## Pccb, Propionyl-CoA carboxylase beta chain, mitochondrial in Mus musculus (entries 1 to 228 of 456)

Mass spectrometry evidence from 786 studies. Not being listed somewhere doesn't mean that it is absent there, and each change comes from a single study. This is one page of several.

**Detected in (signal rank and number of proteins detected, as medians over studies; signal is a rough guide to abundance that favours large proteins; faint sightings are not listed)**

adipose tissue: rank 190 of 6500 (1 study)
brown adipose tissue: rank 150 of 3800 (12 studies, middle half 120 to 180)
diaphragm: rank 260 of 6100 (1 study)
type II pneumocytes: rank 150 of 1600 (1 study)
colon epithelium (Mus musculus with Citrobacter rodentium): rank 300 of 6300 (1 study)
kidney: rank 260 of 4600 (29 studies, middle half 190 to 350)
kidney tubules: rank 320 of 6100 (2 studies, 270 to 370)
left ventricle: rank 290 of 4600 (7 studies, 74 to 330)
kidney cortex: rank 180 of 1700 (2 studies, 160 to 190)
primary hepatocytes: rank 310 of 4900 (2 studies, 210 to 400)
lacrimal gland: rank 170 of 1500 (1 study)
heart infarct border zone: rank 240 of 2900 (1 study)
left atrium: rank 320 of 5300 (2 studies, 320 to 330)
right atrium: rank 330 of 5500 (2 studies, 330 to 340)
gonadal adipose tissue: rank 380 of 6400 (1 study)
subcutaneous white adipose tissue: rank 380 of 6100 (3 studies, 240 to 500)
right ventricle: rank 340 of 4800 (4 studies, 250 to 340)
submandibular gland: rank 300 of 3900 (1 study)
stomach: rank 430 of 7700 (3 studies, 320 to 2300)
heart left ventricle: rank 250 of 2500 (8 studies, middle half 190 to 330)
heart: rank 290 of 3300 (39 studies, middle half 250 to 340)
mini-oocytes: rank 410 of 6000 (1 study)
brain endothelial cells: rank 350 of 4300 (5 studies, 210 to 950)
epididymal white adipose tissue: rank 400 of 4800 (5 studies, 290 to 610)
gastric epithelial cells: rank 390 of 4400 (1 study)
cardiomyocytes: rank 240 of 1600 (4 studies, 190 to 460)
hepatocytes: rank 360 of 3600 (6 studies, 220 to 790)
subcutaneous adipose tissue: rank 480 of 6200 (2 studies, 460 to 500)
colon epithelial cells: rank 480 of 5800 (4 studies, 380 to 750)
liver: rank 420 of 4400 (98 studies, middle half 310 to 560)
pancreas: rank 440 of 4800 (4 studies, 140 to 480)
pancreatic islets: rank 480 of 5500 (7 studies, 410 to 1100)
astrocytes: rank 570 of 6800 (2 studies, 460 to 680)
rectus femoris muscle: rank 360 of 2700 (1 study)
circle of Willis: rank 450 of 4000 (1 study)
trachea: rank 260 of 1300 (1 study)
mammary xenograft tumor (Homo sapiens with Mus musculus): rank 650 of 8100 (1 study)
visceral adipose tissue: rank 580 of 6300 (2 studies, 500 to 650)
alveolar type 2 cells: rank 450 of 3700 (1 study)
thoracic aorta: rank 530 of 4400 (2 studies, 200 to 860)
intestinal epithelial cells: rank 680 of 7300 (1 study)
dentate gyrus: rank 500 of 3800 (2 studies, 490 to 510)
muscle: rank 480 of 3500 (2 studies, 340 to 620)
gonadal white adipocytes: rank 720 of 7600 (1 study)
skeletal muscle fibers: rank 300 of 1200 (2 studies, 290 to 300)
glomeruli: rank 860 of 9700 (1 study)
triceps brachii muscle: rank 400 of 2000 (1 study)
sublingual gland: rank 560 of 3900 (1 study)
soleus muscle: rank 550 of 3500 (8 studies, middle half 440 to 610)
cortical cultures: rank 600 of 4200 (1 study)
late 2-cell embryo: rank 690 of 5200 (2 studies, 590 to 780)
splenic red pulp macrophages: rank 770 of 6400 (1 study)
large intestine: rank 830 of 7300 (1 study)
late 1-cell embryo: rank 710 of 5200 (2 studies, 610 to 810)
distal colon: rank 770 of 6000 (1 study)
plantaris muscle: rank 170 of 300 (1 study)
abscess interface (Mus musculus with Staphylococcus aureus): rank 470 of 2200 (1 study)
extensor digitorum longus muscle: rank 590 of 3400 (2 studies, 500 to 680)
cortical cultures (Mus musculus with Human alphaherpesvirus 1): rank 660 of 4100 (1 study)
gastrocnemius muscle: rank 580 of 3100 (6 studies, 500 to 1000)
proximal colon: rank 820 of 5900 (1 study)
skeletal muscle: rank 610 of 3200 (17 studies, middle half 500 to 710)
tendon: rank 670 of 3600 (1 study)
reprogrammed hepatocytes: rank 690 of 3800 (1 study)
gonadal white adipose tissue: rank 360 of 1000 (1 study)
kidney (Mus musculus with Mouse kidney parvovirus): rank 520 of 2100 (1 study)
MII oocytes: rank 820 of 5200 (3 studies, 650 to 990)
cecum: rank 760 of 4200 (1 study)
intestinal crypts: rank 800 of 4100 (1 study)
forebrain: rank 860 of 4700 (2 studies, 470 to 1200)
mixed forebrain culture: rank 720 of 3300 (1 study)
muscle-tendon junction: rank 740 of 3400 (1 study)
sperm: rank 820 of 4200 (3 studies, 770 to 2200)
kidney glomerulus: rank 1200 of 8800 (1 study)
lung: rank 910 of 5000 (21 studies, middle half 540 to 1100)
quadriceps muscle: rank 730 of 3100 (3 studies, 660 to 1400)
aorta: rank 700 of 2800 (6 studies, 540 to 880)
bone marrow inflammatory monocytes: rank 1100 of 6700 (1 study)
cerebral microvessels: rank 650 of 2300 (1 study)
cerebral cortex: rank 940 of 4800 (14 studies, middle half 700 to 1200)
olfactory bulb: rank 840 of 3600 (3 studies, 800 to 1800)
thalamus: rank 1000 of 5200 (2 studies, 970 to 1000)
hippocampus: rank 900 of 4200 (45 studies, middle half 770 to 1200)
striatum: rank 980 of 4900 (10 studies, middle half 880 to 1100)
ventral tegmental area: rank 800 of 3200 (1 study)
corpus callosum: rank 1000 of 5100 (2 studies, 680 to 1300)
tibialis anterior muscle: rank 620 of 1900 (4 studies, 390 to 760)
Y1 cells: rank 840 of 3400 (1 study)
peritoneal macrophages: rank 1200 of 6800 (1 study)
aortic root: rank 730 of 2400 (1 study)
glomerulus: rank 960 of 4200 (5 studies, 320 to 2400)
microglia: rank 1200 of 6000 (9 studies, middle half 880 to 1400)
hippocampal neurons: rank 1300 of 7300 (2 studies, 1200 to 1400)
brain: rank 1000 of 4400 (43 studies, middle half 870 to 1300)
lung fibroblasts: rank 1300 of 7100 (1 study)
midbrain: rank 1100 of 5100 (1 study)
small intestine epithelium: rank 1000 of 4200 (2 studies)
neuroblastoma tumor: rank 1500 of 8200 (2 studies, 1300 to 1700)
ovary: rank 1300 of 6900 (2 studies, 1200 to 1500)
cortex: rank 1000 of 4200 (3 studies, 970 to 1200)
frontal cortex: rank 1100 of 4200 (3 studies, 800 to 1800)
thymus: rank 1400 of 7800 (3 studies, 1300 to 3400)
prefrontal cortex: rank 1200 of 5600 (4 studies, 500 to 1400)
colon absorptive progenitor cells: rank 660 of 1600 (1 study)
podocytes: rank 1200 of 5500 (2 studies, 870 to 1500)
aortic arch: rank 720 of 1900 (2 studies, 680 to 760)
full-grown oocytes: rank 930 of 3200 (2 studies, 770 to 1100)
neural stem cells: rank 1000 of 4000 (3 studies, 330 to 1300)
kidney abscess (Mus musculus with Staphylococcus aureus): rank 760 of 2100 (1 study)
germinal vesicle oocytes: rank 1000 of 3800 (2 studies)
macrophages: rank 1200 of 5500 (2 studies, 950 to 1500)
morula: rank 830 of 2400 (4 studies, 560 to 1900)
small intestine: rank 1300 of 6000 (2 studies, 1300 to 1400)
colon enterocytes: rank 670 of 1500 (1 study)
preosteoclasts: rank 1300 of 5600 (1 study)
nucleus accumbens: rank 720 of 1700 (4 studies, 500 to 950)
small mesenteric artery: rank 580 of 1100 (1 study)
primary neurons: rank 1700 of 9200 (1 study)
Purkinje cells: rank 910 of 2600 (1 study)
spinal cord stem cell cultures: rank 1200 of 4900 (1 study)
Hoxb8-FL cells: rank 910 of 2600 (1 study)
colon: rank 1100 of 3400 (11 studies, middle half 860 to 1300)
Paneth cells (Mus musculus with Salmonella enterica): rank 1200 of 4600 (1 study)
peritoneal mast cells: rank 1200 of 4700 (1 study)
EpH4 cells: rank 770 of 1800 (1 study)
bone marrow-derived dendritic cells (Mus musculus with Murine coronavirus): rank 920 of 2600 (1 study)
peritoneal exudate cells: rank 1300 of 4700 (1 study)
spinal cord: rank 1000 of 3300 (5 studies, 680 to 1500)
colon crypt stem cells: rank 740 of 1600 (1 study)
8-cell embryo: rank 810 of 1900 (4 studies, 560 to 910)
4-cell embryo: rank 770 of 1700 (4 studies, 560 to 890)
oocytes: rank 1100 of 3600 (5 studies, 190 to 2200)
ileum: rank 1200 of 3800 (2 studies, 850 to 1500)
embryo head: rank 1600 of 7400 (1 study)
medial prefrontal cortex: rank 930 of 2400 (1 study)
liver-recruited macrophages: rank 1300 of 4600 (1 study)
IMG microglial cells: rank 1700 of 7700 (2 studies, 1400 to 1900)
cortical astrocytes: rank 1200 of 3900 (2 studies, 820 to 1600)
hypothalamus: rank 1400 of 5000 (8 studies, middle half 1200 to 1700)
suprachiasmatic nucleus: rank 750 of 1500 (1 study)
Paneth cells: rank 1300 of 4600 (1 study)
blastocyst: rank 1300 of 4300 (4 studies, 690 to 1500)
hematopoietic progenitor cells: rank 1600 of 6600 (1 study)
3T3-L1 adipocytes: rank 920 of 2200 (1 study)
cortical GFP-negative cells: rank 1200 of 3900 (2 studies, 1200 to 1300)
dorsal root ganglion: rank 1800 of 7900 (3 studies, 460 to 2200)
prostate: rank 1100 of 3100 (2 studies, 1000 to 1200)
Hoxb8-derived macrophages: rank 1400 of 5100 (2 studies, 1400 to 1500)
AML12 cells: rank 1500 of 5800 (2 studies, 1300 to 1800)
GT1-7 cells: rank 1200 of 3700 (1 study)
lymph node fibroblastic reticular cells: rank 1100 of 2800 (1 study)
colon secretory progenitor cells: rank 690 of 1100 (1 study)
spinal cord neural stem cells: rank 1500 of 5400 (1 study)
glomerular endothelial cells: rank 1300 of 4000 (1 study)
sciatic nerve: rank 1700 of 6400 (5 studies, 1100 to 1900)
liver sinusoidal endothelial cells: rank 1700 of 6500 (1 study)
intestinal organoids: rank 1400 of 4600 (3 studies, 1400 to 1500)
testis: rank 1600 of 5500 (8 studies, middle half 1500 to 1900)
1-cell embryo: rank 970 of 2000 (2 studies, 960 to 970)
cerebellum: rank 1500 of 4500 (10 studies, middle half 1200 to 1700)
spleen: rank 1800 of 7000 (10 studies, middle half 1400 to 2200)
mesangial cells: rank 1300 of 3500 (1 study)
B16-F10 cells: rank 1900 of 7400 (1 study)
cultured microglia: rank 1800 of 7000 (1 study)
cortico-hippocampal neurons: rank 1400 of 3800 (1 study)
2-cell embryo: rank 950 of 1800 (2 studies, 900 to 1000)
spleen B cells: rank 1700 of 5900 (2 studies)
AML cells: rank 1700 of 5600 (1 study)
back skin dermis: rank 970 of 1900 (1 study)
cardiac outflow tract: rank 1800 of 6200 (1 study)
bone marrow-derived macrophages: rank 1700 of 5600 (10 studies, middle half 1400 to 2100)
B cells: rank 1800 of 6000 (3 studies, 1500 to 2000)
RAW264.7 cells: rank 1600 of 5100 (4 studies, 1100 to 2200)
embryo: rank 1700 of 5400 (2 studies, 870 to 2500)
MH22a cells: rank 1800 of 6300 (1 study)
preCFU-E bone marrow progenitors: rank 1500 of 4400 (1 study)
caudate putamen: rank 890 of 1500 (1 study)
activated B cells: rank 2100 of 7800 (2 studies, 1700 to 2500)
cortical neurons (Mus musculus with West Nile virus): rank 1600 of 4800 (1 study)
flexor digitorum brevis muscle: rank 970 of 1700 (1 study)
ML-1 cells: rank 2000 of 7000 (1 study)
hippocampal slice culture: rank 1000 of 1800 (1 study)
lineage-negative bone marrow cells: rank 1500 of 4000 (1 study)
intestine: rank 1600 of 4500 (3 studies, 720 to 1800)
C2C12 cells: rank 2100 of 7200 (1 study)
neural retina: rank 1900 of 6200 (2 studies, 1400 to 2500)
embryonic cerebral cortex: rank 1900 of 6200 (2 studies, 1800 to 2000)
lung tumor: rank 1700 of 5000 (2 studies, 1400 to 2100)
cortical thymic epithelial cells: rank 1300 of 2900 (1 study)
skin fibroblasts: rank 1800 of 5400 (1 study)
paw skin: rank 2100 of 6900 (2 studies, 1800 to 2400)
spinal cord macrophages: rank 2300 of 8400 (1 study)
cortical neurons: rank 1900 of 5500 (7 studies, 1400 to 2500)
brainstem: rank 1400 of 3300 (1 study)
oocytes and preimplantation embryos: rank 1300 of 2600 (1 study)
pelvis: rank 2000 of 6100 (1 study)
calvaria: rank 1700 of 4600 (1 study)
skin: rank 1900 of 5400 (2 studies, 1100 to 2600)
medial forebrain bundle: rank 980 of 1500 (1 study)
B16 cells: rank 1900 of 5600 (1 study)
jejunum: rank 1900 of 5400 (3 studies, 1100 to 2100)
N9 microglia: rank 2100 of 6300 (1 study)
ventral mesencephalon: rank 1000 of 1500 (1 study)
metaphase II oocytes: rank 1100 of 1600 (1 study)
forearm bone: rank 2100 of 6400 (1 study)
preMegE bone marrow progenitors: rank 1700 of 4200 (1 study)
colon (Mus musculus with Citrobacter rodentium): rank 1800 of 4700 (1 study)
hepatoma cells: rank 2500 of 8600 (1 study)
ear dermis: rank 1200 of 2000 (1 study)
cultured hippocampal neurons: rank 1800 of 4400 (1 study)
dorsal root ganglion macrophages: rank 1200 of 1900 (1 study)
naive CD8+ T cells: rank 1900 of 4700 (2 studies, 1500 to 2200)
bone marrow-derived dendritic cells: rank 1500 of 2900 (2 studies, 840 to 2100)
marginal zone B cells: rank 1900 of 4900 (1 study)
splenic marginal zone B cells: rank 1900 of 4900 (1 study)
superior mesenteric artery: rank 1400 of 2400 (1 study)
tenocytes: rank 2200 of 6200 (1 study)
blood progenitor cells: rank 2500 of 8300 (1 study)
lymph node T cells: rank 2300 of 7000 (1 study)
pulmonary artery smooth muscle cells: rank 1300 of 2200 (1 study)
naive CD4+ T cells: rank 1600 of 3500 (4 studies, 1100 to 1800)
liver endothelial cells: rank 1800 of 4100 (1 study)
fibroblasts: rank 2300 of 6400 (2 studies, 1500 to 3000)
femur: rank 2300 of 6200 (1 study)
alveolar macrophages: rank 1800 of 4000 (1 study)
iKras PDAC cells: rank 2100 of 5100 (1 study)
C2C12 myotubes: rank 1800 of 3700 (4 studies, 1200 to 2200)
immortalized bone marrow-derived macrophages: rank 2200 of 5700 (2 studies, 2100 to 2300)